Title: 5565954 (Uncharacterized protein), Aedes aegypti

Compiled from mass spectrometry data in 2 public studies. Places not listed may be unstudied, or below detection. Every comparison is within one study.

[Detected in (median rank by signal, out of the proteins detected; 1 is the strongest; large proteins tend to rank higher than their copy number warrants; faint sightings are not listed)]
- testis (Aedes aegypti with Wolbachia pipientis)  no. 74 of 2400 (1 study)
- embryo (Aedes aegypti with Wolbachia pipientis)  no. 180 of 1000 (1 study)
- midgut  no. 380 of 2900 (1 study)